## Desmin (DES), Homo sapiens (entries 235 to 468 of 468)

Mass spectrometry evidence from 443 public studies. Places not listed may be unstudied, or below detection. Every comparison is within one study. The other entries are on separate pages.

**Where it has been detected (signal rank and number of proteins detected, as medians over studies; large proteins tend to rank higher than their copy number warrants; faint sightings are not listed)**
- SK-MEL-147 cells  #3000 of 8000 (1 study)
- hepatocyte spheroids  #2100 of 3700 (1 study)
- ventricular zone  #1700 of 2600 (1 study)
- HFFF-TERT fibroblasts  #2900 of 6900 (2 studies, 2500 to 3400)
- foreskin fibroblasts  #2700 of 6000 (2 studies, 1500 to 4000)
- peripheral blood mononuclear cells  #3000 of 6600 (1 study)
- astrocytes (Homo sapiens with Severe acute respiratory syndrome coronavirus 2)  #2700 of 5600 (1 study)
- cerebral cortex  #2700 of 5500 (3 studies, 1700 to 3000)
- differentiated neural progenitor cells  #2800 of 5900 (1 study)
- SK-MEL-2 cells  #3400 of 8000 (1 study)
- kidney organoids  #2400 of 3800 (2 studies, 2100 to 2600)
- iPSC-derived neurons  #3400 of 7600 (2 studies, 1900 to 4900)
- HT-1080 cells  #2800 of 5000 (1 study)
- prefrontal cortex  #3700 of 8500 (1 study)
- HUVEC  #3500 of 7700 (2 studies, 1700 to 5400)
- dermal fibroblasts  #2900 of 5000 (3 studies, 1900 to 2900)
- transplanted colon organoids  #2800 of 4700 (1 study)
- LPS141 cells  #3800 of 8200 (1 study)
- hepatocytes  #2700 of 4100 (1 study)
- high-grade glioma  #2800 of 4600 (1 study)
- SK-MEL-239 cells  #2900 of 4700 (1 study)
- iPSC-derived retinal pigment epithelium  #3800 of 7600 (1 study)
- HFFF-TERT fibroblasts (Homo sapiens with human cytomegalovirus)  #3700 of 7300 (1 study)
- pericytes (Homo sapiens with Human immunodeficiency virus 1 with Severe acute respiratory syndrome coronavirus 2)  #3600 of 6500 (1 study)
- HUVEC-CS cells  #3500 of 5900 (1 study)
- CD4+CCR6- T cells  #3200 of 5000 (1 study)
- U2OS cells  #3900 of 6700 (1 study)
- BLM cells  #4300 of 7700 (1 study)
- mesangial cells  #4000 of 6800 (1 study)
- DKFZ-BT40 cells  #3700 of 5600 (1 study)
- CA1 region of hippocampus  #3600 of 5300 (1 study)
- THP-1 cells  #4000 of 6000 (2 studies, 3900 to 4100)
- iPSC-derived midbrain progenitor cells  #4200 of 6700 (1 study)
- pericytes (Homo sapiens with Severe acute respiratory syndrome coronavirus 2)  #4100 of 6500 (1 study)
- SUM159PT cells  #4400 of 7200 (1 study)
- MCF7 cells  #4600 of 7800 (3 studies, 2600 to 5100)
- liver metastasis  #4400 of 7000 (1 study)
- iPSC-derived neural cells  #4800 of 8300 (1 study)
- HFFF2 cells (Homo sapiens with Human betaherpesvirus 5)  #4400 of 6800 (1 study)
- choroid plexus organoids  #4200 of 6300 (1 study)
- hippocampal graft (Homo sapiens with Mus musculus)  #4700 of 7600 (1 study)
- PSN1 cells  #5300 of 8900 (1 study)
- induced pluripotent stem cells  #5300 of 8800 (4 studies, 630 to 5600)
- iPSC-derived astrocytes (Homo sapiens with JC polyomavirus)  #4900 of 7600 (1 study)
- articular chondrocytes  #4800 of 7200 (1 study)
- KM12SM cells  #4600 of 6700 (1 study)
- ARPE-19 cells  #5200 of 8300 (1 study)
- placenta barrier model  #5000 of 7200 (1 study)
- kidney tubular epithelial cells  #6000 of 9200 (1 study)
- embryonic stem cells  #6100 of 9000 (1 study)
- embryoid bodies  #6200 of 8900 (1 study)

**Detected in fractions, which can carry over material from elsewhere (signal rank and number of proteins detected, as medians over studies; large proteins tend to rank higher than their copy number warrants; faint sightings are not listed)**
- myotubes, culture medium  #2 of 2500 (1 study)
- fallopian tube, extracellular matrix-enriched fraction  #6 of 120 (1 study)
- liver, RIPA-insoluble fraction  #29 of 1600 (1 study)
- fimbria, extracellular matrix-enriched fraction  #10 of 110 (1 study)
- rhabdomyosarcoma cells, membranes  #68 of 4500 (1 study)
- placenta, extracellular matrix  #38 of 1100 (1 study)
- skeletal muscle, mitochondria-enriched fraction  #41 of 1100 (1 study)
- BJ fibroblasts, protein aggregates  #56 of 1500 (1 study)
- cerebral cortex, microvessels  #130 of 6100 (1 study)
- myoblasts, membranes  #110 of 3000 (1 study)
- skin, soluble ECM extract  #56 of 700 (1 study)
- lung, insoluble fraction  #85 of 1400 (1 study)
- lung scaffold, decellularized extracellular matrix  #58 of 480 (1 study)
- appendix, lysosome-enriched fraction  #120 of 2100 (1 study)
- engineered vascular tissue, ECM-enriched extract (guanidine)  #260 of 7800 (1 study)
- stomach, ultrafiltrate below 10 kDa  #120 of 1700 (1 study)
- lung, soluble fraction  #160 of 2300 (1 study)
- MRC-5 cells, membranes  #230 of 2800 (1 study)
- liver, RIPA-soluble fraction  #210 of 2200 (1 study)
- aorta, anion exchange late peak  #150 of 1200 (1 study)
- hippocampus, RIPA buffer extract  #320 of 4200 (1 study)
- aorta, anion exchange early peak  #180 of 1200 (1 study)
- NCCIT cells, membranes  #320 of 3400 (1 study)
- IMR-90 cells, insoluble fraction  #460 of 7300 (1 study)
- omentum, extracellular matrix  #170 of 730 (1 study)
- fibroblasts, nucleus (Homo sapiens with Murine respirovirus)  #530 of 6600 (1 study)
- MDA-MB-231 cells, mitochondria  #310 of 2100 (1 study)
- middle frontal gyrus, membranes  #290 of 1700 (1 study)
- A549 cells, late endosomes (Homo sapiens with Influenza A virus)  #630 of 7200 (1 study)
- fibroblasts, nucleus  #600 of 6600 (1 study)
- aorta, whole extract  #270 of 1200 (1 study)
- H69AR cells, membranes  #230 of 830 (1 study)
- foreskin fibroblasts, nucleus  #540 of 4500 (1 study)
- HPDE cells, culture medium  #380 of 2000 (1 study)
- fibroblasts, cytosol  #830 of 6100 (1 study)
- iPSC-derived astrocytes, culture medium  #610 of 3100 (1 study)
- fibroblasts, cytosol (Homo sapiens with Murine respirovirus)  #910 of 5900 (1 study)
- HEK293T cells, mitochondria  #690 of 2700 (1 study)
- NCI-H358 cells in decellularized lung scaffold, extracellular matrix extract (Homo sapiens with Rattus norvegicus)  #810 of 3000 (1 study)
- angular gyrus, Sarkosyl-soluble fraction  #980 of 4000 (1 study)
- hippocampus, lysis buffer extract  #1200 of 4300 (1 study)
- fibroblasts, organelles (Homo sapiens with Murine respirovirus)  #1700 of 6700 (1 study)

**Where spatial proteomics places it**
- actin cytoskeleton, cytosol  HEK293 cells

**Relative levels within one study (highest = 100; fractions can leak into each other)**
- thyroid cancer cells 100, central nervous system cancer cell lines 72, soft tissue cancer cell lines 58, skin cancer cell lines 40, down to stomach cancer cell lines 6
- BT-549 cells 100, MDA-MB-231 cells 86, HCC2157 cells 47, HCC1599 cells 21, down to SUM185PE cells 17
- foreskin fibroblasts 100, embryonic stem cells 35, embryoid bodies 23
- foreskin fibroblasts 100, embryonic stem cells 60, embryoid bodies 34
- PEER cells 100, Kasumi-2 cells 86, CCRF-HSB-2 cells 79, COG-LL-402h cells 77, down to ALL-PO cells 28
- foreskin fibroblasts 100
- iPSC-derived endothelial cells 100, HUVEC 69, induced pluripotent stem cells 5
- RPE1 cells 100, U2OS cells 33, HEK293T cells 8, HCT116 cells 3
- SK-MEL-147 cells 100, SK-MEL-2 cells 94, MCF7 cells 71, LPS141 cells 53, down to Jurkat cells 7
- cancer-associated fibroblasts culture medium 100, lung cancer cell lines culture medium 52, colorectal cancer cell lines culture medium 23, pancreatic cancer cell lines culture medium 23
- gastric tumor stroma 100, gastric tumor tissue 9, gastric tumor tissue immune cells 4
- MDA-MB-231 cells mitochondria 100, T47D cells mitochondria 14, MCF-12F cells mitochondria 2
- fractions of aorta: anion exchange late peak 100, anion exchange early peak 85, whole extract 46

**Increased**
- doxycycline-induced EWSR1-FLI1 knockdown vs untreated — human A673 Ewing sarcoma cells with doxycycline-inducible EWSR1-FLI1 shRNA — 2.6-fold (n=3)
- hESC-macrophage engraftment vs no macrophages, day 14 — engineered cardiac microtissues from human embryonic stem cell-derived cardiomyocytes and fibroblasts — 1.7-fold (n=9)
- day 25 vs day 0 of differentiation — human cerebral organoids derived from stem cells — 3.7-fold (n=4)
- day 43 vs day 0 of differentiation — human cerebral organoids derived from stem cells — 5.5-fold (n=4)
- day 70 vs day 0 of differentiation — human cerebral organoids derived from stem cells — 6.3-fold (n=4)
- day 120 vs day 0 of differentiation — human cerebral organoids derived from stem cells — 6.5-fold (n=4)
- doxycycline-induced EWSR1-FLI1 knockdown vs untreated — human CHLA-10 Ewing sarcoma cells with doxycycline-inducible EWSR1-FLI1 shRNA — 2.3-fold (n=3)
- embryoid bodies vs iPSCs — embryoid bodies differentiated from human hi12 iPSCs vs human hi12 induced pluripotent stem cells — 1.6-fold (n=3)
- doxycycline-induced EWSR1-FLI1 knockdown vs untreated — human EW-1 Ewing sarcoma cells with doxycycline-inducible EWSR1-FLI1 shRNA — 2-fold (n=3)
- doxycycline-induced EWSR1-FLI1 knockdown vs untreated — human EW-22 Ewing sarcoma cells with doxycycline-inducible EWSR1-FLI1 shRNA — 1.5-fold (n=3)
- doxycycline-induced EWSR1-ERG knockdown vs untreated — human EW-3 Ewing sarcoma cells with doxycycline-inducible EWSR1-ERG shRNA — 5.3-fold (n=3)
- doxycycline-induced EWSR1-FLI1 knockdown vs untreated — human EW-7 Ewing sarcoma cells with doxycycline-inducible EWSR1-FLI1 shRNA — 2-fold (n=3)
- HCMV infection (72 h) vs mock, in wild-type cells — human HFF-1 foreskin fibroblasts — 1.6-fold (n=4)
- vaccinia virus infection (18 h) vs mock — human HFFF-TERT fibroblasts, cell-surface glycoprotein enrichment — 2.6-fold (n=2)
- serum starvation (0.01% FBS, 1 day) vs complete medium — proliferative early-passage human IMR90 lung fibroblasts — 3.2-fold (n=3)
- day 6 vs day 0 of neuronal differentiation — H9 human embryonic stem cells differentiating into induced neurons by NGN2 induction — 1.8-fold (n=2)
- day 8 vs day 0 of neuronal differentiation — H9 human embryonic stem cells differentiating into induced neurons by NGN2 induction — 2.3-fold (n=2)
- day 10 vs day 0 of neuronal differentiation — H9 human embryonic stem cells differentiating into induced neurons by NGN2 induction — 2.5-fold (n=2)
- day 12 vs day 0 of neuronal differentiation — H9 human embryonic stem cells differentiating into induced neurons by NGN2 induction — 2.2-fold (n=2)
- 9 days of differentiation vs undifferentiated iPSCs — human iPSC-derived NGN2-induced glial-free excitatory neurons (igNeurons) differentiated from iPSCs — 4.3-fold (n=3)
- day 15 vs day 9 of differentiation — human iPSC-derived NGN2-induced glial-free excitatory neurons (igNeurons) differentiated from iPSCs — 1.7-fold (n=3)
- day 40 neurons vs undifferentiated iPSCs — human iPSC-derived NGN2-induced glial-free excitatory neurons (igNeurons) differentiated from iPSCs — 18-fold (n=3)
- day 7 of neuronal induction vs undifferentiated iPSCs — human iPSC-derived cells carrying doxycycline-inducible NGN2, cultured feeder-free — 3-fold (n=3)
- day 14 of neuronal induction vs undifferentiated iPSCs — human iPSC-derived cells carrying doxycycline-inducible NGN2, cultured feeder-free — 2.8-fold (n=3)
- pro-fibrotic conditions (no bFGF, higher seeding density) vs control (bFGF) — decellularized extracellular matrix deposited by iPSC-derived cardiac fibroblasts — 6-fold (n=3)
- day 60 vs day 5 of maturation, cTnC D65A mutant — human iPSC-derived cardiomyocytes — 14-fold (n=3)
- iPSC-derived endothelial cells (day 21) vs undifferentiated iPSCs — human iPSC-derived endothelial cells vs human induced pluripotent stem cells — 19-fold (n=3)
- diabetic kidney disease vs non-diseased kidney — formalin-fixed paraffin-embedded kidney explant tissue from humans — 2-fold (n=5)
- day 34 vs day 22 of differentiation — kidney organoids differentiated from human induced pluripotent stem cells — 2.5-fold (n=3)
- differentiation day 1 (24 h) vs proliferating myoblasts (day -1) — immortalized human KM155C25 skeletal muscle satellite cells — 1.5-fold (n=3)
- differentiation day 2 (48 h) vs proliferating myoblasts (day -1) — immortalized human KM155C25 skeletal muscle satellite cells — 1.6-fold (n=3)
- differentiation day 3 (72 h) vs proliferating myoblasts (day -1) — immortalized human KM155C25 skeletal muscle satellite cells — 2.2-fold (n=3)
- differentiation day 4 (96 h) vs proliferating myoblasts (day -1) — immortalized human KM155C25 skeletal muscle satellite cells — 2.6-fold (n=3)
- severe alcohol-related hepatitis vs healthy liver — RIPA-soluble protein fraction of human liver tissue — 4.4-fold (n=11)
- alcohol-related cirrhosis vs healthy liver — RIPA-soluble protein fraction of human liver tissue — 2.8-fold (n=11)
- idiopathic pulmonary fibrosis vs control — lung tissue biopsies from adult patients — 3.2-fold (n=11)
- idiopathic pulmonary fibrosis vs non-ILD control — soluble protein fraction of human lung tissue — 5.2-fold (n=5)
- formalin-fixed paraffin-embedded vs fresh frozen preservation — WHO grade I meningioma tumour tissue from patients — 9.6-fold (n=8)
- doxycycline-induced EWSR1-FLI1 knockdown vs untreated — human MHH-ES-1 Ewing sarcoma cells with doxycycline-inducible EWSR1-FLI1 shRNA — 6-fold (n=3)
- PMA (96 h) vs untreated — human MO3.13 oligodendroglial cell line — 26-fold (n=3)
- PMA vs untreated — human MO3.13 oligodendroglial cell line — 6.4-fold (n=3)
- IGF1 supplementation vs none, day 9 of differentiation — primary human myotubes differentiated in culture from skeletal muscle myoblasts in serum-free medium — 1.6-fold (n=4)
- IGF1 supplementation vs none, day 10 of differentiation — primary human myotubes differentiated in culture from skeletal muscle myoblasts in serum-free medium — 1.6-fold (n=4)
- day 10 vs day 1 of differentiation, without IGF1 — primary human myotubes differentiated in culture from skeletal muscle myoblasts in serum-free medium — 2.2-fold (n=4)
- day 10 vs day 1 of differentiation, with IGF1 — primary human myotubes differentiated in culture from skeletal muscle myoblasts in serum-free medium — 3.4-fold (n=4)
- pancreatic ductal adenocarcinoma vs normal — formalin-fixed paraffin-embedded pancreas tissue from people — 10-fold (n=9)
- doxycycline-induced EWSR1-FLI1 knockdown vs untreated — human RD-ES Ewing sarcoma cells with doxycycline-inducible EWSR1-FLI1 shRNA — 1.8-fold (n=3)
- HFrEF with right ventricular dysfunction vs non-failing donor hearts — right ventricular myocardium of human hearts — 2.3-fold (n=10)
- doxycycline-induced EWSR1-FLI1 knockdown vs untreated — human SK-ES-1 Ewing sarcoma cells with doxycycline-inducible EWSR1-FLI1 shRNA — 2.3-fold (n=3)
- leiomyosarcoma vs undifferentiated pleomorphic sarcoma — formalin-fixed paraffin-embedded soft tissue sarcoma tumours from patients — 7.3-fold (n=10)
- doxycycline-induced EWSR1-FLI1 knockdown vs untreated — human TC-32 Ewing sarcoma cells with doxycycline-inducible EWSR1-FLI1 shRNA — 1.6-fold (n=3)
- reconditioning with whole blood vs decellularized — tissue-engineered human veins — 1.5-fold (n=15)
- MS chronic inactive lesion vs control white matter — laser-microdissected formalin-fixed post-mortem human brain tissue — 10-fold (n=3)
- aging vs control — human WI-38 fibroblast cells — 5.6-fold

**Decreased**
- adrenocortical tumour vs normal adrenal tissue — adrenal gland tissue from children — 2.2-fold (n=32)
- osteogenic induction for 14 days vs growth medium (day 0), mock control cells — human ASC/TERT1 adipose-derived mesenchymal stem cells carrying an empty vector — 4.3-fold (n=3)
- SARS-CoV-2 infection vs mock — primary human brain astrocytes cultured from healthy cortical tissue — 1.7-fold (n=3)
- HIV-1 and SARS-CoV-2 co-infection vs mock — primary human brain astrocytes cultured from healthy cortical tissue — 1.5-fold (n=3)
- CHIR99021 vs untreated — concentrated conditioned medium of human bone marrow-derived multipotent stromal cells cultured in serum-free medium — 1.5-fold (n=4)
- triple-negative breast tumor vs matched adjacent non-tumor tissue — surgically resected breast tissue from patients with triple-negative breast cancer — 5.8-fold (n=9)
- colon tumour vs non-tumour mucosa — extracellular vesicles isolated from the interstitium of human colon tissue — 11-fold (n=10)
- primary colorectal cancer tumour vs normal colon tissue — formalin-fixed paraffin-embedded tissue from colorectal cancer patients — 2.7-fold (n=16)
- colorectal cancer tumor vs adjacent normal tissue — colon tissue from colorectal cancer patients — 8.2-fold (n=45)
- colorectal adenocarcinoma vs matched benign colonic mucosa — colorectal adenocarcinoma tissue of colorectal cancer patients vs colonic mucosa of colorectal cancer patients — 3.8-fold (n=15)
- rosiglitazone vs solvent control — adipocytes differentiated in culture from stromal vascular fraction cells of human subcutaneous adipose tissue — 4-fold (n=7)
- embryoid body differentiation vs undifferentiated stem cells — embryoid bodies differentiated from human H9 embryonic stem cells vs human H9 embryonic stem cells — 1.5-fold (n=3)
- embryoid body differentiation vs undifferentiated stem cells — embryoid bodies differentiated from human HS980 embryonic stem cells vs human HS980 embryonic stem cells — 1.7-fold (n=3)
- YRDC knockdown vs control knockdown, both in high threonine medium — human GSC456 glioblastoma stem cells — 1.5-fold (n=4)
- replicative senescent vs proliferative — NP-40-insoluble fraction of human IMR90 lung fibroblasts — 6.1-fold (n=4)
- replicative senescent vs proliferative, both ATP-supplemented — NP-40-insoluble fraction of human IMR90 lung fibroblasts — 6.3-fold (n=4)
- replicative senescent vs proliferative — total lysate of human IMR90 lung fibroblasts — 5.9-fold (n=4)
- replicative senescent vs proliferative cells — human IMR90 lung fibroblasts — 4.8-fold (n=4)
- replicative senescence vs proliferative cells — human IMR90 lung fibroblasts — 4.4-fold (n=4)
- replicative senescence vs proliferative — human IMR90 lung fibroblasts — 3.6-fold (n=4)
- replicative senescence vs proliferative, both treated with 8 uM Bortezomib for 4 h — human IMR90 lung fibroblasts — 3.4-fold (n=4)
- day 2 vs day 0 of neuronal differentiation — H9 human embryonic stem cells differentiating into induced neurons by NGN2 induction — 1.4-fold (n=2)
- ATG12 knockout vs wild type — day-12 induced neurons derived from human H9 embryonic stem cells — 1.4-fold (n=4)
- ATG12 knockout vs wild type — human H9 embryonic stem cell-derived induced neurons at day 20 of differentiation — 1.3-fold (n=4)
- iPSC 201B7 vs parental dermal fibroblasts — human induced pluripotent stem cells 201B7 vs human dermal fibroblasts HDF1388 in culture — 2.7-fold (n=3)
- day 7 of differentiation vs day 0 iPSCs — human Ff-I01 iPSCs differentiated into hepatocyte-like cells in 2D culture — 4.3-fold (n=3)
- day 9 of differentiation vs day 0 iPSCs — human Ff-I01 iPSCs differentiated into hepatocyte-like cells in 2D culture — 5-fold (n=3)
- day 11 of differentiation vs day 0 iPSCs — human Ff-I01 iPSCs differentiated into hepatocyte-like cells in 2D culture — 5.6-fold (n=3)
- day 13 of differentiation vs day 0 iPSCs — human Ff-I01 iPSCs differentiated into hepatocyte-like cells in 2D culture — 6.3-fold (n=3)
- day 21 of differentiation vs day 0 iPSCs — human Ff-I01 iPSCs differentiated into hepatocyte-like cells in 2D culture — 3.7-fold (n=3)
- hepatocellular carcinoma vs intrahepatic cholangiocarcinoma on normal liver — fresh-frozen tumour tissue from patients with liver or bile duct cancers — 4.3-fold (n=6)
- liver metastasis vs normal adjacent colon mucosa — liver tissue of patients with metastatic colorectal cancer vs colon tissue of patients with metastatic colorectal cancer — 13-fold (n=4)
- severe alcohol-related hepatitis vs alcohol-related cirrhosis — RIPA-insoluble protein fraction of human liver tissue — 1.8-fold (n=11)
- lung adenocarcinoma vs matched adjacent normal lung — surgically resected lung tissue from lung adenocarcinoma patients — 2.4-fold (n=22)
- large cell carcinoma vs adenocarcinoma — early-stage non-small cell lung cancer tumours — 1.9-fold (n=22)
- 12 h after enzymatic dissociation vs undissociated monolayer — human induced pluripotent stem cell-derived retinal pigment epithelium monolayers — 1.3-fold (n=3)
- differentiation for 10 days vs undifferentiated, wild type — human SH-SY5Y neuroblastoma cells — 3.6-fold (n=3)
- 2 days after wounding vs 1 day after wounding — full-thickness skin biopsies from leg wounds of healthy older adults — 1.7-fold (n=14)
- 7 days after wounding vs 1 day after wounding — full-thickness skin biopsies from leg wounds of healthy older adults — 2.4-fold (n=14)
- 2% DMSO vs N2B27 medium without DMSO — human naive pluripotent stem cells differentiated in 2D culture toward trophectoderm — 3-fold

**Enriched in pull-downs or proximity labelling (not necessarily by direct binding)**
- LNA phosphorothioate SSO pull-down vs beads alone — streptavidin bead pull-downs from lysates of differentiated human KM571 muscle cells — 6-fold (n=3)
- 2'MOE phosphorothioate SSO pull-down vs beads alone — streptavidin bead pull-downs from lysates of differentiated human KM571 muscle cells — 5.7-fold (n=3)
- tcDNA phosphorothioate SSO pull-down vs beads alone — streptavidin bead pull-downs from lysates of differentiated human KM571 muscle cells — 5.7-fold (n=3)
- tcDNA TSB-C1 pull-down vs beads alone — streptavidin bead pull-downs from lysates of differentiated human KM571 muscle cells — 5.4-fold (n=3)
- tcDNA TSB-T3 pull-down vs beads alone — streptavidin bead pull-downs from lysates of differentiated human KM571 muscle cells — 4.7-fold (n=3)
- guanidine-extracted ECM-enriched fraction vs tissue lysis buffer soluble fraction — engineered vascular tissues (fibrin-based 3D hydrogels) from primary human aortic smooth muscle cells, deglycosylated — 20-fold (n=7)
- anti-TOMM20 antibody vs control IgG — antibody-guided proximity-labeling pull-downs from human HEK293T cells — 5.2-fold (n=3)
- anti-AAK1 IP from wild-type vs AAK1 knockout cells — anti-AAK1 immunoprecipitates from human hTERT RPE1 cells — 6.5-fold (n=4)
- anti-G9a pull-down vs control IgG pull-down — immunoprecipitates from human induced pluripotent stem cells — quantified only in G9a IP (n=3, technical repeats)
- 673A-MA probe pull-down vs DMSO no-probe control — streptavidin pull-downs from human cells with doxycycline-induced NRAS Q61R expression after 14 days of senescence induction — quantified only in 673A-MA probe (n=4)
- 3D spheres enriched for cancer stem cells vs adherent 2D culture — primary high-grade serous ovarian cancer cells derived from patient ascites and cultured ex vivo — 3.2-fold (n=10)

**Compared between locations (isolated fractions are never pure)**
- embryonal carcinoma cells vs foreskin fibroblasts — Homo sapiens — quantified only in Fibroblasts (n=3)
- anion exchange late peak vs protein extract — guanidine-HCl extracts of thoracic aortic aneurysm tissue from patients — 2.4-fold higher (n=3)
- anion exchange early peak vs protein extract — guanidine-HCl extracts of thoracic aortic aneurysm tissue from patients — 1.8-fold higher (n=3)
- heparin cation exchange peak vs protein extract — guanidine-HCl extracts of thoracic aortic aneurysm tissue from patients — 27-fold lower (n=4)
- CAF secretome vs colorectal cancer cell secretome — Homo sapiens culture medium — 4.7-fold higher (n=9)
- embryonic stem cells vs foreskin fibroblasts — Homo sapiens — quantified only in Fibroblasts (n=3)
- epithelium overlying fibroblastic foci vs IPF alveoli — laser-capture microdissected formalin-fixed lung tissue from humans — 3.6-fold lower (n=11)
- fibroblastic foci vs IPF alveoli — laser-capture microdissected formalin-fixed lung tissue from humans — 14-fold higher (n=12)
- foreskin fibroblasts vs H9 embryonic stem cells — Homo sapiens — 2.9-fold higher (n=3)
- foreskin fibroblasts vs HS980 embryonic stem cells — Homo sapiens — 1.7-fold higher (n=3)
- tumor cell regions vs cancer-associated fibroblast regions — Homo sapiens — 12-fold lower (n=3)
- HUVECs vs iPSCs — Homo sapiens — 12-fold higher (n=3)
- occluding tissue vs VSMC layer — laser-capture microdissected intracranial artery tissue from the brain of a patient with Moyamoya disease — 16-fold lower (n=3, technical repeats)
- neurites vs somata, wild-type ZNF804A — Homo sapiens iPSC-derived cortical neurons — 2.5-fold lower (n=5)
- nucleus vs whole cell input — human neural stem cells — 2.1-fold higher (n=4)
- islets vs exocrine tissue, non-pregnant — Homo sapiens — 1.9-fold lower (n=6)
- skull vs pelvis — Homo sapiens — 2.2-fold higher (n=15)
- tumor cell compartment vs stroma compartment, primary tumor — Homo sapiens — 72-fold lower (n=12)
- white matter vs cortex in control brain — laser-microdissected formalin-fixed post-mortem human brain tissue — 3.1-fold higher (n=3)

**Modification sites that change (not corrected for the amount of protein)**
- K241 ubiquitylation (GlyGly on lysine) (P17661): atrial fibrillation vs sinus rhythm — left atrial appendage tissue of patients undergoing cardiac valve surgery — 1.8-fold higher (n=3)
- K318 ubiquitylation (GlyGly on lysine) (P17661): atrial fibrillation vs sinus rhythm — left atrial appendage tissue of patients undergoing cardiac valve surgery — 1.7-fold higher (n=3)
- K339 ubiquitylation (GlyGly on lysine) (P17661): atrial fibrillation vs sinus rhythm — left atrial appendage tissue of patients undergoing cardiac valve surgery — 1.6-fold higher (n=3)